**RPL6, Large ribosomal subunit protein eL6 in Homo sapiens (entries 1 to 273 of 1367)**

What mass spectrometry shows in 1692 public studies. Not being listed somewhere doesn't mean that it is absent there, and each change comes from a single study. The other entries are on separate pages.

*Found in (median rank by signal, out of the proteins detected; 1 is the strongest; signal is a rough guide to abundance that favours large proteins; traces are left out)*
* Flp-In T-REx 293 cells — #18 of 8300 (1 study)
* H1792 cells — #14 of 2900 (1 study)
* KM12C cells — #28 of 6800 (1 study)
* QBI-293 cells — #29 of 7000 (1 study)
* brain endothelial cells — #36 of 8500 (1 study)
* KM12SM cells — #34 of 6700 (1 study)
* DAOY cells — #34 of 5900 (2 studies, 31 to 37)
* 293T cells (Homo sapiens with Severe acute respiratory syndrome coronavirus 2) — #39 of 7600 (1 study)
* limbal epithelial stem cells — #29 of 4100 (1 study)
* HEK293T cells (Homo sapiens with Severe acute respiratory syndrome coronavirus 2) — #33 of 5200 (1 study)
* kidney endothelial cells — #42 of 8500 (1 study)
* LPS141 cells — #38 of 6600 (1 study)
* lung endothelial cells — #45 of 8500 (1 study)
* iPSC-derived midbrain progenitor cells — #41 of 6700 (1 study)
* stem cell-derived cerebral organoids — #39 of 5600 (1 study)
* BLM cells — #46 of 7700 (1 study)
* LNCaP AI cells — #46 of 6700 (1 study)
* blood outgrowth endothelial cells — #55 of 8300 (1 study)
* MelJuSo cells — #44 of 5000 (2 studies, 25 to 64)
* KM12 cells — #48 of 5500 (2 studies, 46 to 50)
* liver endothelial cells — #61 of 8400 (1 study)
* JSQ-3 cells — #38 of 3300 (1 study)
* HEK293A cells — #45 of 4400 (1 study)
* iPSC-derived cardiomyocyte differentiation culture — #45 of 4400 (1 study)
* cardiac endothelial cells — #65 of 8400 (1 study)
* rectal cancer — #45 of 4000 (1 study)
* 143B cells — #48 of 4500 (1 study)
* SK-MEL-147 cells — #64 of 8000 (1 study)
* EGI-1 cells — #56 of 5800 (1 study)
* JeKo-1 cells — #55 of 5500 (1 study)
* LS180 cells — #78 of 11000 (1 study)
* RCC4 cells — #60 of 6300 (1 study)
* Flp-In 293 cells — #66 of 7700 (1 study)
* H441 cells — #66 of 7600 (3 studies, 41 to 110)
* trophectoderm-like cells — #73 of 8600 (1 study)
* exocrine pancreas — #60 of 5800 (2 studies, 36 to 85)
* A2780 cells — #63 of 6100 (4 studies, 48 to 980)
* aortic endothelial cells — #64 of 6100 (2 studies, 44 to 83)
* pelvis bone marrow — #60 of 5500 (1 study)
* VCaP cells — #64 of 6300 (2 studies, 49 to 80)
* iPSC-derived astrocytes — #68 of 6800 (4 studies, 36 to 340)
* hESC-derived organoids — #71 of 7200 (1 study)
* HT-29 cells — #72 of 7100 (6 studies, 48 to 900)
* SK-MEL-28 cells — #72 of 7000 (2 studies, 60 to 85)
* H460 cells — #60 of 4800 (2 studies, 53 to 67)
* SW480 cells — #70 of 6500 (9 studies, middle half 61 to 120)
* U1 cells (Homo sapiens with Human immunodeficiency virus 1) — #70 of 6400 (1 study)
* OCI-AML2 cells — #64 of 5200 (2 studies, 30 to 97)
* HEL cells — #67 of 5500 (1 study)
* lymphoma cell lines — #88 of 9100 (1 study)
* low-grade serous ovarian carcinoma cell lines — #69 of 5500 (1 study)
* NLF cells — #56 of 3600 (1 study)
* olfactory neuroepithelial cells — #51 of 2900 (1 study)
* pericytes — #76 of 6500 (1 study)
* H9 embryonic stem cells — #64 of 4600 (1 study)
* induced pluripotent stem cells — #80 of 7000 (20 studies, middle half 64 to 130)
* prostate cancer organoids — #81 of 7100 (1 study)
* EA.hy926 cells — #86 of 7900 (2 studies, 52 to 120)
* ES-2 cells — #67 of 4800 (1 study)
* SD-1 cells — #74 of 5700 (1 study)
* SKOV3-IP1 cells — #80 of 6300 (1 study)
* SIG-M5 cells — #77 of 5800 (1 study)
* NBL-S cells — #63 of 3900 (1 study)
* intermediate monocytes — #65 of 4100 (1 study)
* BE(2)-C cells — #75 of 5400 (2 studies, 73 to 77)
* H4 neuroglioma cells — #60 of 3500 (1 study)
* 293T cells — #76 of 5400 (2 studies, 42 to 110)
* aortic smooth muscle cells — #76 of 5300 (1 study)
* Ramos cells — #71 of 4500 (5 studies, 28 to 170)
* SaOS-2 cells — #78 of 5400 (2 studies, 37 to 120)
* OPM-2 cells — #96 of 8100 (1 study)
* 1321N1 cells — #110 of 11000 (1 study)
* HD-MB03 cells — #70 of 4300 (2 studies, 66 to 75)
* Calu-3 cells — #93 of 7400 (2 studies, 68 to 120)
* JHOC-5 cells — #90 of 6900 (2 studies, 87 to 92)
* LN-18 cells — #52 of 2300 (1 study)
* SK-MEL-2 cells — #89 of 6600 (1 study)
* HT-1080 cells — #78 of 5000 (5 studies, 47 to 110)
* Merkel cell carcinoma xenograft tumor (Homo sapiens with Mus musculus) — #110 of 11000 (1 study)
* MOLT-16 cells — #64 of 3400 (1 study)
* HEL92.1.7 cells — #85 of 5800 (1 study)
* OECM-1 cells — #91 of 6700 (1 study)
* imBMEP-A cells — #66 of 3500 (1 study)
* LP-1 cells — #100 of 8100 (1 study)
* PLB-985 cells — #87 of 5900 (1 study)
* ACH-3P cells — #58 of 2600 (1 study)
* SET-2 cells — #88 of 5900 (1 study)
* hematopoietic stem cells — #68 of 3500 (1 study)
* WM239A cells — #98 of 7200 (1 study)
* IGROV1 cells — #84 of 5200 (1 study)
* NIH:OVCAR-3 cells — #82 of 4900 (1 study)
* cholangiocytes — #100 of 7500 (1 study)
* MV4-11 cells — #94 of 6300 (6 studies, 40 to 150)
* skin tumor — #70 of 3500 (2 studies, 37 to 100)
* SCC61 cells — #69 of 3300 (1 study)
* colon cancer cells — #95 of 6100 (1 study)
* RD cells — #110 of 7700 (2 studies, 100 to 110)
* vertebra bone marrow — #91 of 5400 (1 study)
* CHP-212 cells — #54 of 1900 (1 study)
* iPSC-derived astrocytes (Homo sapiens with JC polyomavirus) — #110 of 7600 (1 study)
* bone marrow plasma cells — #88 of 4900 (2 studies, 82 to 93)
* activated CD4+ T cells — #74 of 3400 (1 study)
* diffuse intrinsic pontine glioma cells — #65 of 2600 (1 study)
* LS174T cells — #88 of 4700 (2 studies, 82 to 94)
* pancreas — #77 of 3600 (6 studies, 47 to 290)
* exocrine pancreas parenchyma — #64 of 2500 (1 study)
* ACHN cells — #76 of 3400 (1 study)
* HEK293 cells — #94 of 5300 (54 studies, middle half 59 to 170)
* cytotrophoblast progenitor cells — #71 of 2900 (1 study)
* SK-N-BE(2) cells — #110 of 6600 (2 studies, 100 to 110)
* embryonic stem cells — #110 of 7100 (6 studies, 42 to 180)
* PNT1A cells — #97 of 5300 (1 study)
* UT-7 cells — #100 of 5900 (1 study)
* SUM159PT cells — #100 of 5600 (6 studies, 64 to 350)
* Calu-3 cells (Homo sapiens with Severe acute respiratory syndrome coronavirus 2) — #120 of 7400 (4 studies, 76 to 540)
* HEK293T cells — #94 of 4900 (49 studies, middle half 69 to 130)
* SK-N-SH cells (Homo sapiens with West Nile virus) — #76 of 3200 (1 study)
* SW48 cells — #78 of 3400 (1 study)
* VL-17A cells — #100 of 6100 (1 study)
* MD55A3 cells — #120 of 7700 (1 study)
* NCI-H2030 cells — #100 of 5600 (2 studies, 88 to 110)
* brainstem organoids — #74 of 3000 (1 study)
* tumor pericytes — #100 of 5600 (1 study)
* endothelial colony forming cells — #120 of 8300 (1 study)
* SCC13 cells — #90 of 4400 (1 study)
* Huh7 cells (Homo sapiens with MERS coronavirus) — #110 of 6900 (1 study)
* KG-1 cells — #110 of 6000 (1 study)
* SK-N-SH cells — #79 of 3300 (1 study)
* SH-SY5Y cells — #120 of 7100 (16 studies, middle half 73 to 240)
* DLD-1 cells — #85 of 3800 (9 studies, middle half 74 to 140)
* OKF6/TERT1 cells — #89 of 4100 (1 study)
* T-REx-293 cells — #120 of 7100 (2 studies, 82 to 150)
* SU-DIPGXIII cells — #71 of 2600 (1 study)
* Expi293F cells — #81 of 3400 (1 study)
* iPSC-derived cardiac cells — #120 of 6800 (1 study)
* THP-1 cells (Homo sapiens with Semliki Forest virus) — #98 of 4900 (1 study)
* AC16 cells — #110 of 6500 (2 studies, 92 to 130)
* ERα-CALUX cells — #97 of 4700 (1 study)
* SK-N-SH cells (Homo sapiens with Japanese encephalitis virus) — #80 of 3200 (1 study)
* SU.86.86 cells — #130 of 7900 (1 study)
* ECRF24 cells — #82 of 3300 (1 study)
* SQ20B cells — #81 of 3200 (1 study)
* A375 cells — #110 of 5600 (16 studies, middle half 58 to 150)
* H1299 cells — #120 of 7300 (3 studies, 22 to 160)
* LS1034 cells — #130 of 7900 (1 study)
* HFF-1 cells (Homo sapiens with Human betaherpesvirus 5) — #100 of 5100 (1 study)
* OCI-AML5 cells — #110 of 5900 (1 study)
* BJ-5ta cells — #120 of 6400 (1 study)
* RKO cells — #100 of 5200 (9 studies, middle half 76 to 140)
* Burkitt lymphoma tumor — #100 of 4900 (1 study)
* OV81.2 cells — #120 of 7200 (1 study)
* SW480 and SW620 cells — #88 of 3700 (1 study)
* HMEC-1 cells — #84 of 3300 (1 study)
* OE19 cells — #83 of 3200 (1 study)
* PSN1 cells — #140 of 8900 (1 study)
* patient-derived tumoroids — #120 of 6600 (1 study)
* EOL-1 cells — #110 of 5900 (1 study)
* Huh7 cells — #120 of 6500 (14 studies, middle half 78 to 150)
* A1847 cells — #98 of 4400 (1 study)
* astrocytes — #94 of 4000 (3 studies, 84 to 1400)
* HEK293 Flp-In cells — #140 of 8400 (1 study)
* kidney tubules — #100 of 5000 (1 study)
* OMM2.3 cells — #86 of 3300 (1 study)
* gastric cancer cell lines — #130 of 7500 (1 study)
* melanoma tumor — #79 of 2700 (1 study)
* bone marrow mesenchymal stem cells — #96 of 4000 (3 studies, 85 to 310)
* differentiated neural progenitor cells — #120 of 5900 (1 study)
* lung microvascular endothelial cells — #100 of 4600 (1 study)
* A549 cells (Homo sapiens with Influenza A virus) — #130 of 7100 (4 studies, 74 to 160)
* HPDE cells — #77 of 2500 (1 study)
* MOLM-13 cells — #110 of 4800 (4 studies, 81 to 200)
* HCT116 cells — #110 of 5100 (34 studies, middle half 76 to 200)
* PC-3 and PC-3M cells — #79 of 2600 (1 study)
* A431/CCKBR cells — #92 of 3500 (1 study)
* pancreatic islets — #110 of 4700 (3 studies, 64 to 310)
* D283 Med cells — #150 of 9600 (1 study)
* NT2-D1 cells — #110 of 4800 (1 study)
* umbilical vein endothelial cells — #100 of 4100 (6 studies, 78 to 180)
* DU145 cells — #120 of 6200 (2 studies, 120 to 130)
* HEK293T cells (Homo sapiens with Human immunodeficiency virus 2) — #45 of 820 (1 study)
* induced regulatory T cells — #93 of 3500 (1 study)
* Kasumi-1 cells — #110 of 4500 (3 studies, 51 to 420)
* HUVEC — #120 of 6000 (7 studies, 51 to 200)
* SKM-1 cells — #120 of 6000 (1 study)
* medulloblastoma tumor — #150 of 8300 (1 study)
* SK-N-BE(2) cells (Homo sapiens with Human alphaherpesvirus 3) — #120 of 5600 (1 study)
* pluripotent stem cells — #120 of 5600 (1 study)
* Ishikawa cells — #120 of 5400 (2 studies, 72 to 160)
* OVSAHO cells — #110 of 5000 (1 study)
* CuFi-5 cells — #98 of 3700 (1 study)
* SW620 cells — #120 of 5000 (6 studies, 42 to 180)
* H1944 cells — #84 of 2700 (1 study)
* naive T cells — #120 of 5400 (1 study)
* CD4+CCR6+ T cells — #120 of 5000 (1 study)
* colorectal adenoma — #120 of 5200 (2 studies, 110 to 130)
* NCI-H1975 cells — #120 of 5500 (2 studies, 93 to 160)
* iPSC-derived dopaminergic neurons — #160 of 8800 (1 study)
* SeAx cells — #99 of 3500 (1 study)
* bone marrow-derived mesenchymal stromal cells — #43 of 650 (1 study)
* neuroepithelial stem cells — #96 of 3200 (1 study)
* pancreatic cancer cells — #130 of 6300 (3 studies, 64 to 170)
* SW1463 cells — #160 of 8600 (1 study)
* glioma stem cells — #140 of 7000 (3 studies, 82 to 190)
* SK-N-BE(2)-C cells — #120 of 4700 (1 study)
* KYSE-270 cells — #160 of 8300 (1 study)
* cultured cancer cells — #160 of 8300 (1 study)
* KCNR cells — #160 of 8700 (1 study)
* astrocytes (Homo sapiens with Severe acute respiratory syndrome coronavirus 2) — #130 of 5600 (1 study)
* U-937 cells — #120 of 4900 (7 studies, 53 to 230)
* pelvis — #130 of 5400 (1 study)
* NCI-H23 cells — #130 of 5400 (2 studies, 85 to 170)
* MM6 cells — #130 of 5900 (1 study)
* H1975 cells — #95 of 3000 (1 study)
* P12-ICHIKAWA cells — #100 of 3300 (1 study)
* valve interstitial cells — #150 of 7600 (1 study)
* CCRF-CEM cells — #100 of 3600 (1 study)
* 22Rv1 cells — #120 of 5100 (9 studies, middle half 76 to 210)
* HepG2 cells — #130 of 5700 (22 studies, middle half 86 to 260)
* Huh1 cells — #130 of 5900 (2 studies, 84 to 180)
* ML-2 cells — #130 of 5800 (1 study)
* CD4+ T cells — #130 of 5200 (4 studies, 70 to 160)
* metastatic pancreatic ductal adenocarcinoma tumor — #150 of 7000 (1 study)
* OCI-AML3 cells — #120 of 4300 (3 studies, 30 to 180)
* TT cells — #160 of 8100 (1 study)
* AML cells — #140 of 5800 (4 studies, 53 to 1500)
* Jurkat cells — #130 of 5000 (20 studies, middle half 100 to 180)
* K562 cells — #140 of 5900 (24 studies, middle half 68 to 210)
* GAMG cells — #150 of 7000 (2 studies, 100 to 200)
* pericytes (Homo sapiens with Severe acute respiratory syndrome coronavirus 2) — #150 of 6500 (1 study)
* iPSC-derived endothelial cells — #150 of 6700 (1 study)
* HFF-1 cells — #120 of 4700 (4 studies, 68 to 380)
* BT40 cells — #120 of 4600 (1 study)
* hepatic stellate cells — #150 of 6400 (1 study)
* PEO1 cells — #140 of 6300 (1 study)
* H292 cells — #75 of 1700 (1 study)
* skin fibroblasts — #120 of 3900 (10 studies, middle half 100 to 150)
* microglia — #160 of 7200 (1 study)
* fibroblasts — #140 of 5700 (6 studies, 44 to 770)
* KG-1a cells — #140 of 6000 (1 study)
* ovarian tumor — #160 of 7300 (3 studies, 70 to 210)
* THP-1 cells (Homo sapiens with Mycobacterium marinum) — #100 of 3100 (1 study)
* pericytes (Homo sapiens with Human immunodeficiency virus 1 with Severe acute respiratory syndrome coronavirus 2) — #150 of 6500 (1 study)
* neural stem cells — #170 of 8400 (2 studies, 51 to 300)
* PL-21 cells — #140 of 5700 (1 study)
* RS4;11 cells — #140 of 5800 (1 study)
* astrocytes (Homo sapiens with Human immunodeficiency virus 1 with Severe acute respiratory syndrome coronavirus 2) — #140 of 5600 (1 study)
* OCI cells — #100 of 2900 (1 study)
* bronchial epithelial cells — #120 of 3700 (3 studies, 81 to 220)
* MEG-01 cells — #160 of 7300 (2 studies, 55 to 270)
* RMG-1 cells — #97 of 2500 (1 study)
* skin organoid epidermis — #160 of 7100 (1 study)
* leukemic stem/progenitor cells — #170 of 7800 (1 study)
* placenta barrier model — #160 of 7000 (1 study)
* liver sinusoidal endothelial cells — #160 of 6800 (1 study)
* 451Lu cells — #120 of 4000 (1 study)
* N/TERT keratinocytes — #130 of 4700 (1 study)
* CaOV3 cells — #140 of 5000 (1 study)
* HMC3 cells — #180 of 8100 (2 studies, 93 to 260)
* PANC-1 cells — #120 of 3800 (10 studies, middle half 93 to 150)
* mobilized peripheral blood CD34+ cells — #180 of 8300 (1 study)
* NB4 cells — #140 of 4900 (2 studies, 130 to 150)
* OVCAR-3 cells — #170 of 7300 (3 studies, 170 to 280)
* HFF-1 cells (Homo sapiens with Monkeypox virus) — #110 of 3000 (1 study)
* A431 cells — #160 of 6200 (4 studies, 20 to 550)
* IMR-90 cells — #170 of 7500 (1 study)
* Huh7 cells (Homo sapiens with Severe acute respiratory syndrome coronavirus 2) — #150 of 5900 (2 studies, 57 to 250)
* HAP1 cells — #170 of 7000 (12 studies, middle half 66 to 250)
* HCC827 cells — #140 of 4500 (2 studies, 110 to 160)
* hCMEC/D3 cells — #150 of 5500 (2 studies, 76 to 230)
* MDA-MB-415 cells — #130 of 4000 (1 study)
* H226 cells — #120 of 3100 (1 study)
* dermal fibroblasts — #150 of 5300 (10 studies, middle half 110 to 170)
* A-498 cells — #150 of 5300 (2 studies, 100 to 200)